== MAFK – Transcription factor MafK in Homo sapiens ==

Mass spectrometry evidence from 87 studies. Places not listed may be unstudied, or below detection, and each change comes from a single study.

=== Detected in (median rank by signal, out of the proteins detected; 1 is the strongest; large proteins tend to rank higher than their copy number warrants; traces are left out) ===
  Huh7 cells  no. 2700 of 7200 (3 studies, 2300 to 3400)
  A549 cells (Homo sapiens with Influenza A virus)  no. 3000 of 8600 (1 study)
  143B cells  no. 2300 of 4500 (1 study)
  Merkel cell carcinoma xenograft tumor (Homo sapiens with Mus musculus)  no. 3700 of 11000 (1 study)
  A549-ACE2 cells (Homo sapiens with Severe acute respiratory syndrome coronavirus 2)  no. 2900 of 6300 (1 study)
  PEO1 cells  no. 2900 of 6300 (1 study)
  Calu-3 cells  no. 3300 of 7400 (1 study)
  A549-hACE2 cells (Homo sapiens with Severe acute respiratory syndrome coronavirus 2)  no. 3100 of 6700 (1 study)
  OV231 cells  no. 3300 of 7200 (1 study)
  A549-hACE2 cells  no. 3200 of 6700 (1 study)
  SU.86.86 cells  no. 3600 of 7900 (1 study)
  RKO cells  no. 3500 of 7300 (2 studies, 2500 to 4500)
  A549-ACE2 cells  no. 3300 of 6300 (1 study)
  OVCAR-3 cells  no. 3800 of 7300 (1 study)
  NCI-H1568 cells  no. 3800 of 7200 (1 study)
  OV81.2 cells  no. 3800 of 7200 (1 study)
  CD4+ T cells  no. 4000 of 7700 (2 studies, 3600 to 4400)
  SUM159PT cells  no. 3700 of 6400 (1 study)
  MAST109 cells  no. 4300 of 8700 (1 study)
  gastric cancer cell lines  no. 4000 of 7500 (1 study)
  Calu-3 cells (Homo sapiens with Severe acute respiratory syndrome coronavirus 2)  no. 4000 of 7400 (2 studies, 3800 to 4300)
  KYSE-270 cells  no. 4300 of 8300 (1 study)
  KCNR cells  no. 4400 of 8700 (1 study)
  HL-60 cells  no. 3600 of 5900 (1 study)
  MCF7 cells  no. 4300 of 8000 (2 studies, 3600 to 5000)
  articular chondrocytes  no. 4300 of 7200 (1 study)
  SH-SY5Y cells  no. 4700 of 8700 (1 study)
  HCT116 cells  no. 4200 of 6800 (4 studies, 3400 to 5600)
  CD34+ hematopoietic stem/progenitor cells  no. 4300 of 7000 (1 study)
  Caco-2 cells  no. 4400 of 7100 (2 studies, 3800 to 4900)
  N/TERT-1 keratinocytes  no. 4300 of 6900 (1 study)
  kidney cortex  no. 4100 of 6200 (1 study)
  MFM223 and MDA-MB-231 cells  no. 4400 of 6900 (1 study)
  A549 cells  no. 4200 of 6200 (4 studies, 2300 to 4300)
  MD55A3 cells  no. 4700 of 7700 (1 study)
  MCF7 and T47D cells  no. 4600 of 7400 (1 study)
  OVCAR-8 cells  no. 4400 of 6600 (1 study)
  GAMG cells  no. 4700 of 7400 (1 study)
  Jurkat cells  no. 4800 of 7600 (4 studies, 4200 to 5500)
  PC-3 cells  no. 4800 of 7500 (1 study)
  PANC-1 cells  no. 5000 of 7800 (1 study)
  Caco-2 cells (Homo sapiens with Severe acute respiratory syndrome coronavirus 2)  no. 4900 of 7400 (1 study)
  A375 cells  no. 5000 of 7500 (2 studies, 4100 to 5900)
  HaCaT cells  no. 5300 of 8400 (1 study)
  SNU-C5 cells (Homo sapiens with Escherichia coli)  no. 5600 of 9100 (1 study)
  HepG2 cells  no. 5000 of 7300 (2 studies, 4700 to 5200)
  SNU-C5 cells  no. 5200 of 8000 (1 study)
  NALM-6 cells  no. 5400 of 8100 (1 study)
  U-87 MG cells  no. 5100 of 7400 (1 study)
  Mast97 cells  no. 5700 of 8700 (1 study)
  SK-MEL-147 cells  no. 5500 of 8000 (1 study)
  JJN-3 cells  no. 5700 of 8400 (1 study)
  mobilized peripheral blood CD34+ cells  no. 5700 of 8300 (1 study)
  MDA-MB-468 cells  no. 7500 of 11000 (1 study)

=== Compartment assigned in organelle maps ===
  nucleus, including nucleolus  HCC827 cells, NCI-H322 cells
  nucleus  NCI-H727 cells

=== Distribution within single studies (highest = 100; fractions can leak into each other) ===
  upper aerodigestive tract cancer cell lines 100, biliary tract cancer cell lines 98, pleura cancer cell lines 78, lung cancer cell lines 71, down to soft tissue cancer cell lines 18
  HCC1954 cells 100, HCC70 cells 94, SK-BR-3 cells 77, HCC1937 cells 61, down to LCC2 cells 50
  SUM149PT cells 100, MCF7 cells 71, T47D cells 65, BT-20 cells 64, down to HCC38 cells 56
  KARPAS-45 cells 100, ALL-SIL cells 67, ALL-PO cells 61, Jurkat cells 59, down to MOLT-13 cells 17
  SU.86.86 cells 100, KYSE-270 cells 65, TT cells 15, COR-L24 cells 15

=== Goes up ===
  human A375 melanoma cells | riboflavin-deficient vs 1 µM riboflavin medium, 144 h | 2.1x (n=5)
  human A549 cells | NS1 G184R vs NS1 G184 virus (dsRNA-binding mutant, F103/M106 background) | 2.3x (n=6)
  human A549-ACE2 cells | tubercidin vs DMSO, SARS-CoV-2 infected | 1.5x (n=4)
  human Calu-3 lung adenocarcinoma cells | ancestral SARS-CoV-2 (7 days) vs UV-inactivated ancestral virus | 1.6x (n=3)
  human Calu-3 lung adenocarcinoma cells | ancestral SARS-CoV-2 (7 days) vs not infected | 1.6x (n=3)
  human Calu-3 lung adenocarcinoma cells | alpha variant SARS-CoV-2 (7 days) vs not infected | 1.8x (n=3)
  human HCT-116 colon cancer cells | CB093 (24 h) vs DMSO | 3.4x (n=4)
  human HEK293 cells | COX6B1 knockout vs wild type | 2.2x (n=3)
  human HEK293 cells | ATP5F1B knockout vs wild type | 2.4x (n=3)
  human HEK293 cells | SDHA knockout vs control | 6.1x (n=3)
  human HFFF-TERT fibroblasts | MG132 (from 2 h after infection) vs no MG132, in vaccinia virus infection at 12 h | 1.3x (n=3)
  human HMC3 microglial cells | narciclasine (24 h) vs DMSO | 2.5x (n=3)
  human HT-1080 fibrosarcoma cells | elesclomol with CuCl2 vs vehicle (DMSO) | 1.9x (n=3)
  human JMSU1 bladder cancer cells | erdafitinib-resistant vs parental | 2.2x (n=3)
  human Jurkat T cells | activation for 6 h vs unstimulated | 1.6x (n=3)
  human MCF7 breast cancer cells | co-culture with MDA-MB-231 cells (24 h, Transwell) vs culture alone | 1.3x (n=3)
  human MCF7 breast cancer cells | tamoxifen-resistant (TAMR) vs parental, both serum-starved and unstimulated | 1.5x (n=3)
  human MD55A3 melanoma cells | IFNγ (250 U/ml, 48 h) vs untreated | 7.4x (n=2)
  human NCI-H1944 lung adenocarcinoma cells | IFN-γ (48 h) vs no IFN-γ, both with negative control siRNA | 1.5x (n=3)
  human OCI-Ly18 diffuse large B cell lymphoma cells | EZH2 inhibitor vs DMSO | 1.6x (n=4)
  human PaTu-8988T pancreatic cancer cells | 5 uM brequinar (24 h) vs DMSO | 2.4x (n=3)
  human SW1222 colorectal cancer cells | hypoxia vs normoxia, both at pH 6.4 | 2.4x (n=3)
  human SW1222 colorectal cancer cells | acidic pH 6.4 vs pH 7.4, both in hypoxia | 3.3x (n=3)
  human UM-Chor1 chordoma cells expressing Cas9 | TBXT-inhibiting DARPin D4 vs control DARPin E3_5, both with non-targeting sgRNA | 2x (n=3)
  human VL-17A cells (HepG2 derivative overexpressing alcohol dehydrogenase and CYP2E1) | 100 mM ethanol for 48 h vs untreated | 1.7x (n=5)

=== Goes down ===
  human Calu-3 cells | SARS-CoV-2 infection (24 h) vs mock | 1.3x (n=3)
  human HCCLM3 hepatocellular carcinoma cells | TGFB1 (10 ng/mL, 48 h) vs untreated | 1.5x (n=3)
  human HEK293 cells | AOX expression in COX6B1 knockout vs COX6B1 knockout | 1.7x (n=3)
  human HL-60 acute myeloid leukemia cells | venetoclax-azacitidine resistant subline vs parental | quantified only in parental (n=4)
  human HT-29 colorectal adenocarcinoma cells | 25 µM mitragynine (24 h) vs DMSO vehicle | quantified only in vehicle control (n=5)
  human KM-12 colorectal cancer cells | 100 nM CG-428 (2 h) vs DMSO | 2.4x (n=3)
  human KM-12 colorectal cancer cells | 100 nM CG-428 (6 h) vs DMSO | 3x (n=3)
  human LM3 hepatocellular carcinoma cells | MALAT1 knockdown vs negative control | quantified only in control (n=3)
  human MDA-MB-231 breast cancer cells | palbociclib (7 days) vs DMSO, in serum-containing medium | 1.5x (n=2)
  human MDA-MB-231 breast cancer cells | palbociclib (7 days) vs DMSO, serum-free medium for the last 24 h | 1.5x (n=3)
  human MOLM-14 acute myeloid leukemia cells | crenolanib plus HPI-1 combination vs DMSO control | 1.3x (n=3)
  human PANC-1 pancreatic cancer cells | PRLX-93936 (500 nM, 10 h) vs DMSO | 1.8x (n=3)
  human PANC-1 pancreatic cancer cells | RMC-7977 (168 h) vs DMSO | 1.6x (n=3)
  human SU-DHL-6 diffuse large B cell lymphoma cells | DOT1L inhibitor plus EZH2 inhibitor vs DMSO | 1.5x (n=4)

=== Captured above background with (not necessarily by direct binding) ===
  anti-HA pull-downs from human A549 cells expressing HA-tagged viral proteins | HA-SARS-CoV ORF9b pull-down vs control pull-down | 3.1x (n=4)
  co-immunoprecipitations from human A549-ACE2 cells | anti-SND1 pull-down vs IgG, uninfected cells | 2.8x (n=2)
  co-immunoprecipitations from human A549-ACE2 cells | anti-SND1 pull-down vs IgG, SARS-CoV-2 infected cells | 4.9x (n=2)
  streptavidin pull-downs of biotinylated proteins from human HEK293T cells expressing miniTurbo fusions | NRF2 E79Q miniTurbo pull-down vs NLS-miniTurbo control | quantified only in NRF2 E79Q (n=3)
  streptavidin pull-downs of biotinylated proteins from human HEK293T cells expressing miniTurbo fusions | MAFG miniTurbo pull-down (DMSO) vs NLS-miniTurbo control | quantified only in MAFG DMSO (n=2)
  DNA-bait pull-downs from extracts of human acute leukemia cells | wild-type consensus motif bait vs mutated consensus motif bait | quantified only in consensus wild-type (n=4)
  neutravidin pull-downs of biotinylated proteins from human NB4 cells expressing BirA ligase | C/EBPα p42-BirA vs BirA alone | 5x (n=8)
  neutravidin pull-downs of biotinylated proteins from human NB4 cells expressing BirA ligase | C/EBPα p30-BirA vs BirA alone | 4.3x (n=4)
  anti-telomere-factor ChIP pull-downs of crosslinked chromatin from human U2OS cells | TRF2 ChIP vs IgG ChIP | quantified only in TRF2 ChIP (n=4)
  anti-TRF2 ChIP from crosslinked human U2OS cells vs anti-IgG ChIP from crosslinked human U2OS cells | TRF2 ChIP vs IgG ChIP | quantified only in TRF2 ChIP (n=4)

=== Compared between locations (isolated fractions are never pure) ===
  Homo sapiens CD4+ T cells | nucleus vs cytosol, resting cells | 5.2x higher (n=3)

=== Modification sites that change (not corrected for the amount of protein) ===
  S25 phosphorylation (O60675): human ML-1 cells | 10% serum (10 min) vs untreated | 11x lower (n=4)
  S25 phosphorylation (O60675): human RPE1 epithelial cells | DYRK1B-SFB overexpression (doxycycline, 36 h) vs DYRK1B control line | 1.7x lower (n=2)